## Os10g0516300 – Electron transfer flavoprotein-ubiquinone oxidoreductase, mitochondrial, Oryza sativa

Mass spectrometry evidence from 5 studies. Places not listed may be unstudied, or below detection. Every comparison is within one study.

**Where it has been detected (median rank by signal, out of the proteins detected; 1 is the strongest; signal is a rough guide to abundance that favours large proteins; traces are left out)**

- seed — #1400 of 6000 (1 study)
- leaf (Oryza sativa with Magnaporthe oryzae) — #920 of 2300 (1 study)
- leaf — #2000 of 6800 (4 studies, 1000 to 2700)
- seedling — #1700 of 4200 (1 study)